# DG O-36:2

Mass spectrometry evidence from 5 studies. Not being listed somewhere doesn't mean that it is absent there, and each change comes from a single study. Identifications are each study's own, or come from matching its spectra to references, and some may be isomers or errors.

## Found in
skeletal muscle (Danio rerio) — 1 study
A375 cells (Homo sapiens) — 1 study
MIA PaCa-2 cells (Homo sapiens) — 1 study
epididymal adipose tissue (Mus musculus) — 1 study
cerebral cortex (Mus musculus) — 1 study
liver (Mus musculus) — 1 study

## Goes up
aged (112 weeks) vs young (8 weeks) [liver of male C57BL/6J mice]: 1.8-fold (n=5)